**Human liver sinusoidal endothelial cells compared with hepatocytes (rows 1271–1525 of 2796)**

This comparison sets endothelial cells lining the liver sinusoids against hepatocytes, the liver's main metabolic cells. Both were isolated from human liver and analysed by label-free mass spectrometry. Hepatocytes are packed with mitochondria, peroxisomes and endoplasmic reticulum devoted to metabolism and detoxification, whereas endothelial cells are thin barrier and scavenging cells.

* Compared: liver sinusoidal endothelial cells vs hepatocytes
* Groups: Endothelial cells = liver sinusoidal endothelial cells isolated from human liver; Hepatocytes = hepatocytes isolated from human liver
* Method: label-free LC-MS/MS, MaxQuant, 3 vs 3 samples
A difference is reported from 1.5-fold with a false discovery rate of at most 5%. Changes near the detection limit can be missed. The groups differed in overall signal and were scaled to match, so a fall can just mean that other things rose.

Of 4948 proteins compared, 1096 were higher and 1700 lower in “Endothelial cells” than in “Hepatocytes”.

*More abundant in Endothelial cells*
LAMTOR1: 5.1-fold, 3/3 agree, q=0.02; DDX21: 5.1-fold, 3/3 agree, q=0.0008; DYSF: 5.1-fold, 3/3 agree, q=0.0003; LAS1L: 5.1-fold, 3/3 agree, q=0.001; DDX47: 5.1-fold, 3/3 agree, q=0.02; TAP1: 5.1-fold, 3/3 agree, q=0.005; TRMT1: 5.1-fold, 3/3 agree, q=0.007; CD151: 5.1-fold, 3/3 agree, q=0.02; COMMD2: 5.1-fold, 3/3 agree, q=0.003; OPTN: 5.1-fold, 3/3 agree, q=0.002; SMARCC1: 5-fold, 3/3 agree, q=0.03; CDC37: 5-fold, 3/3 agree, q=0.0007; PRCP: 5-fold, 3/3 agree, q=0.008; IPO9: 5-fold, 3/3 agree, q=0.0005; NCOA5: 5-fold, 3/3 agree, q=0.005; STAM: 5-fold, 3/3 agree, q=0.01; SERPINB8: 5-fold, 3/3 agree, q=0.04.
TUBG1/TUBG2: 5-fold, 3/3 agree, q=0.003; PPP6R1: 5-fold, 3/3 agree, q=0.02; AFG2B: 5-fold, 3/3 agree, q=0.005; NOC4L: 5-fold, 3/3 agree, q=0.02; ZZEF1: 5-fold, 3/3 agree, q=0.006; RANGAP1: 5-fold, 3/3 agree, q=0.0008; PDLIM1: 5-fold, 3/3 agree, q=0.005; AHNAK: 5-fold, 3/3 agree, q=3e-05; LNPEP: 5-fold, 3/3 agree, q=0.003; ZC3H4: 5-fold, 3/3 agree, q=0.008; DNM1L: 5-fold, 3/3 agree, q=0.0009; SET/SETSIP: 4.9-fold, 3/3 agree, q=0.0002; ERCC2: 4.9-fold, 3/3 agree, q=0.02; ERCC3: 4.9-fold, 3/3 agree, q=0.006; RRP9: 4.9-fold, 3/3 agree, q=0.003; RPAP1: 4.9-fold, 3/3 agree, q=0.006; LSM6: 4.9-fold, 3/3 agree, q=0.009.
CHD1: 4.9-fold, 3/3 agree, q=0.03; NHLRC2: 4.9-fold, 3/3 agree, q=0.01; DIS3: 4.9-fold, 3/3 agree, q=0.002; UBR1: 4.9-fold, 3/3 agree, q=0.004; COPG2: 4.9-fold, 3/3 agree, q=0.004; RCN2: 4.9-fold, 3/3 agree, q=0.002; PACS2: 4.9-fold, 3/3 agree, q=0.02; PUM3: 4.8-fold, 3/3 agree, q=0.005; LTN1: 4.8-fold, 3/3 agree, q=0.003; NAA35: 4.8-fold, 3/3 agree, q=0.008; ARIH1: 4.8-fold, 3/3 agree, q=0.008; DCAF13: 4.8-fold, 3/3 agree, q=0.02; NARS1: 4.8-fold, 3/3 agree, q=0.0001; PPIL4: 4.8-fold, 3/3 agree, q=0.03; IMPDH2: 4.8-fold, 3/3 agree, q=0.0006; WDR1: 4.8-fold, 3/3 agree, q=0.001; PAK1IP1: 4.8-fold, 3/3 agree, q=0.01.
WDR6: 4.8-fold, 3/3 agree, q=0.01; ASF1A: 4.7-fold, 3/3 agree, q=0.03; TBCD: 4.7-fold, 3/3 agree, q=0.002; ELMO2: 4.7-fold, 3/3 agree, q=0.006; URB1: 4.7-fold, 3/3 agree, q=0.03; DENND4C: 4.7-fold, 3/3 agree, q=0.002; CLCN3: 4.7-fold, 3/3 agree, q=0.02; ANKRD17: 4.7-fold, 3/3 agree, q=0.03; NUP188: 4.7-fold, 3/3 agree, q=0.0009; GTPBP1: 4.7-fold, 3/3 agree, q=0.006; COMMD7: 4.7-fold, 3/3 agree, q=0.006; FMNL2: 4.7-fold, 3/3 agree, q=0.02; RAB35: 4.7-fold, 3/3 agree, q=0.002; GAPVD1: 4.7-fold, 3/3 agree, q=0.004; IARS1: 4.7-fold, 3/3 agree, q=0.0001; CHMP4B: 4.7-fold, 3/3 agree, q=0.02; RNF213: 4.7-fold, 3/3 agree, q=0.0002.
ADPRS: 4.7-fold, 3/3 agree, q=0.009; CHD2: 4.7-fold, 3/3 agree, q=0.02; USP4: 4.7-fold, 3/3 agree, q=0.04; TTC9C: 4.6-fold, 3/3 agree, q=0.01; RSL24D1: 4.6-fold, 3/3 agree, q=0.005; CLASP1: 4.6-fold, 3/3 agree, q=0.04; VPS50: 4.6-fold, 3/3 agree, q=0.008; TLN1: 4.6-fold, 3/3 agree, q=0.0004; RCL1: 4.6-fold, 3/3 agree, q=0.02; PPP2R5E: 4.6-fold, 3/3 agree, q=0.002; SBDS: 4.6-fold, 3/3 agree, q=0.002; ARFIP1: 4.6-fold, 3/3 agree, q=0.004; REXO2: 4.6-fold, 3/3 agree, q=0.004; SPTLC1: 4.6-fold, 3/3 agree, q=0.009; GTF2F2: 4.6-fold, 3/3 agree, q=0.005; DDX20: 4.5-fold, 3/3 agree, q=0.03; LSM4: 4.5-fold, 3/3 agree, q=0.04.
NFKBIB: 4.5-fold, 3/3 agree, q=0.01; LAMB2: 4.5-fold, 3/3 agree, q=0.01; DDX24: 4.5-fold, 3/3 agree, q=0.002; MDC1: 4.5-fold, 3/3 agree, q=0.03; IRAK1: 4.5-fold, 3/3 agree, q=0.02; PLPP1: 4.5-fold, 3/3 agree, q=0.002; RBBP6: 4.5-fold, 3/3 agree, q=0.04; CDC73: 4.5-fold, 3/3 agree, q=0.004; YWHAQ: 4.5-fold, 3/3 agree, q=0.0004; SNAP23: 4.5-fold, 3/3 agree, q=0.0008; ATG7: 4.5-fold, 3/3 agree, q=0.003; GTF2H4: 4.5-fold, 3/3 agree, q=0.01; TXNL1: 4.5-fold, 3/3 agree, q=0.001; CNPY4: 4.5-fold, 3/3 agree, q=0.04; SLC29A1: 4.5-fold, 3/3 agree, q=0.01; SSB: 4.5-fold, 3/3 agree, q=0.0003; CAMKK2: 4.5-fold, 3/3 agree, q=0.01.
IRF3: 4.4-fold, 3/3 agree, q=0.04; PNO1: 4.4-fold, 3/3 agree, q=0.04; NELFB: 4.4-fold, 3/3 agree, q=0.004; RELA: 4.4-fold, 3/3 agree, q=0.0007; RABEP2: 4.4-fold, 3/3 agree, q=0.01; CSNK2A2: 4.4-fold, 3/3 agree, q=0.003; PPP5C: 4.4-fold, 3/3 agree, q=0.01; AGTRAP: 4.4-fold, 3/3 agree, q=0.007; BTF3: 4.4-fold, 3/3 agree, q=0.0009; COPS4: 4.4-fold, 3/3 agree, q=0.001; PATL1: 4.4-fold, 3/3 agree, q=0.02; VPS4A: 4.4-fold, 3/3 agree, q=0.05; ATP2B1: 4.3-fold, 3/3 agree, q=0.02; ARPC1B: 4.3-fold, 3/3 agree, q=0.001; ARHGEF7: 4.3-fold, 3/3 agree, q=0.006; ANXA5: 4.3-fold, 3/3 agree, q=6e-05; RANBP3: 4.3-fold, 3/3 agree, q=0.009.

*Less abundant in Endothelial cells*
MGLL: 11-fold, 3/3 agree, q=0.0002; H1-0: 11-fold, 3/3 agree, q=3e-05; EBP: 11-fold, 3/3 agree, q=3e-05; BCL2L13: 11-fold, 3/3 agree, q=5e-05; ELMOD2: 11-fold, 3/3 agree, q=0.0006; IDH1: 11-fold, 3/3 agree, q=8e-05; CERS2: 11-fold, 3/3 agree, q=5e-05; MLEC: 11-fold, 3/3 agree, q=3e-06; FAM210A: 11-fold, 3/3 agree, q=0.001; HSD17B7: 11-fold, 3/3 agree, q=6e-05; SGPL1: 11-fold, 3/3 agree, q=6e-05; SFXN4: 11-fold, 3/3 agree, q=0.0002; SLC46A1: 11-fold, 2/2 agree, q=0.003; ABCA1: 11-fold, 3/3 agree, q=0.002; OPA3: 11-fold, 3/3 agree, q=0.0007; ENOSF1: 11-fold, 2/2 agree, q=0.004; ECHDC1: 11-fold, 3/3 agree, q=8e-05; GAA: 11-fold, 3/3 agree, q=0.005; ABCB7: 11-fold, 3/3 agree, q=0.002; SORBS2: 11-fold, 3/3 agree, q=6e-05; DNAJC11: 11-fold, 3/3 agree, q=0.0002.
SURF4: 11-fold, 3/3 agree, q=2e-05; MGST2: 11-fold, 3/3 agree, q=3e-05; PDZD11: 10-fold, 2/2 agree, q=0.001; NIT1: 10-fold, 3/3 agree, q=7e-05; MGMT: 10-fold, 3/3 agree, q=0.01; GHDC: 10-fold, 3/3 agree, q=0.0001; LACTB: 10-fold, 3/3 agree, q=2e-05; CTSD: 10-fold, 3/3 agree, q=3e-06; NDUFS4: 10-fold, 3/3 agree, q=0.001; CPT1A: 10-fold, 3/3 agree, q=5e-05; THEM6: 10-fold, 3/3 agree, q=0.0004; MYO18A: 10-fold, 3/3 agree, q=0.0001; CYB5R1: 10-fold, 3/3 agree, q=4e-05; CHPT1: 10-fold, 3/3 agree, q=0.001; MMAB: 9.9-fold, 3/3 agree, q=0.0002; COASY: 9.9-fold, 3/3 agree, q=0.0001; SGPP1: 9.9-fold, 3/3 agree, q=0.0004; HMGCR: 9.9-fold, 3/3 agree, q=0.006; NDUFA5: 9.9-fold, 3/3 agree, q=0.0006; FN3K: 9.9-fold, 2/2 agree, q=0.006; PALS1: 9.9-fold, 3/3 agree, q=0.03.
TTPAL: 9.8-fold, 2/2 agree, q=0.02; ABHD10: 9.8-fold, 3/3 agree, q=0.0002; TMEM175: 9.8-fold, 3/3 agree, q=0.0003; TK2: 9.7-fold, 3/3 agree, q=0.002; RBMXL1: 9.7-fold, 2/2 agree, q=0.04; SLC31A1: 9.7-fold, 3/3 agree, q=0.01; SLC9B2: 9.6-fold, 2/2 agree, q=0.003; RHOT1: 9.6-fold, 3/3 agree, q=0.0001; LARP1B: 9.6-fold, 3/3 agree, q=0.001; KIAA0319L: 9.6-fold, 2/2 agree, q=0.01; IBA57: 9.5-fold, 3/3 agree, q=0.0001; PSAT1: 9.5-fold, 3/3 agree, q=0.0006; SEC11C: 9.5-fold, 3/3 agree, q=0.0004; ILVBL: 9.5-fold, 3/3 agree, q=6e-05; PTER: 9.4-fold, 3/3 agree, q=0.004; BLVRB: 9.4-fold, 3/3 agree, q=0.0003; CISD2: 9.4-fold, 3/3 agree, q=1e-05; TACO1: 9.4-fold, 3/3 agree, q=0.0003; PHGDH: 9.4-fold, 3/3 agree, q=0.0001; SREBF1: 9.3-fold, 3/3 agree, q=0.007; CEPT1: 9.3-fold, 3/3 agree, q=0.0004.
ALAS1: 9.2-fold, 2/2 agree, q=0.02; ATP5PF: 9.2-fold, 3/3 agree, q=0.0001; PTP4A1/PTP4A2: 9.2-fold, 2/2 agree, q=0.005; FAM8A1: 9.2-fold, 3/3 agree, q=0.0001; DHRS7B: 9.1-fold, 3/3 agree, q=0.0004; RDH11: 9.1-fold, 3/3 agree, q=7e-06; HINT3: 9.1-fold, 3/3 agree, q=0.001; UQCRC1: 9-fold, 3/3 agree, q=7e-06; ACSF3: 9-fold, 3/3 agree, q=4e-05; NDUFB7: 9-fold, 3/3 agree, q=0.001; FOXRED1: 8.9-fold, 3/3 agree, q=0.006; NDUFB11: 8.9-fold, 3/3 agree, q=0.0003; BNIP3: 8.9-fold, 3/3 agree, q=0.009; DHCR24: 8.9-fold, 3/3 agree, q=0.0001; ATP5MG: 8.8-fold, 3/3 agree, q=3e-06; ABCB8: 8.8-fold, 3/3 agree, q=0.0003; TMEM230: 8.8-fold, 2/2 agree, q=0.03; PCYOX1: 8.8-fold, 3/3 agree, q=0.0001; PREB: 8.8-fold, 3/3 agree, q=3e-05; PTGFRN: 8.8-fold, 3/3 agree, q=0.001; MT-ND3: 8.8-fold, 3/3 agree, q=0.001.
OS9: 8.7-fold, 3/3 agree, q=0.0002; SARS2: 8.6-fold, 3/3 agree, q=0.0002; TMUB1: 8.6-fold, 3/3 agree, q=0.002; SLC25A11: 8.6-fold, 3/3 agree, q=6e-06; PRKAG1: 8.6-fold, 3/3 agree, q=4e-05; RAB33B: 8.5-fold, 3/3 agree, q=0.0007; SLC2A8: 8.5-fold, 3/3 agree, q=0.01; ALDH1A1: 8.5-fold, 3/3 agree, q=0.004; MCAT: 8.4-fold, 3/3 agree, q=0.0009; SQOR: 8.4-fold, 3/3 agree, q=2e-05; AFG3L2: 8.4-fold, 3/3 agree, q=4e-05; DLD: 8.4-fold, 3/3 agree, q=6e-06; NDUFC2/NDUFC2-KCTD14: 8.3-fold, 3/3 agree, q=7e-05; GNE: 8.3-fold, 3/3 agree, q=0.0004; ERG28: 8.3-fold, 3/3 agree, q=0.0006; OAS1: 8.3-fold, 2/2 agree, q=0.002; NDUFA10: 8.2-fold, 3/3 agree, q=5e-05; COX7A2: 8.2-fold, 3/3 agree, q=4e-05; ALG5: 8.2-fold, 3/3 agree, q=4e-05; SLC25A1: 8.2-fold, 3/3 agree, q=5e-06; PDIA4: 8.2-fold, 3/3 agree, q=2e-05.
SHMT2: 8.2-fold, 3/3 agree, q=1e-05; UFSP2: 8.1-fold, 3/3 agree, q=8e-05; CPVL: 8.1-fold, 2/2 agree, q=0.02; ACOX3: 8.1-fold, 3/3 agree, q=0.004; ARF6: 8.1-fold, 3/3 agree, q=0.005; LONP1: 8.1-fold, 3/3 agree, q=2e-05; FARP2: 8.1-fold, 3/3 agree, q=0.005; UQCRC2: 8-fold, 3/3 agree, q=5e-06; DYNC2H1: 8-fold, 3/3 agree, q=0.005; ERP29: 8-fold, 3/3 agree, q=1e-05; TMEM63A: 8-fold, 3/3 agree, q=0.002; MIA3: 8-fold, 3/3 agree, q=2e-05; DTX3L: 8-fold, 3/3 agree, q=0.0003; ATP5F1A: 7.9-fold, 3/3 agree, q=8e-06.

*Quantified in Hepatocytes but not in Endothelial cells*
MINDY1: 3/3 replicates; MYH6: 3/3 replicates; BCHE: 3/3 replicates; PSD4: 3/3 replicates; N4BP2L1: 3/3 replicates; ZNRF2: 3/3 replicates; PPM1K: 3/3 replicates; SDHAF2: 3/3 replicates; F10: 3/3 replicates; SLC1A1: 3/3 replicates; ARHGEF26: 3/3 replicates; IRF6: 3/3 replicates; JCHAIN: 3/3 replicates; SHROOM3: 3/3 replicates; NOXA1: 3/3 replicates; NEU3: 3/3 replicates; SPP2: 3/3 replicates.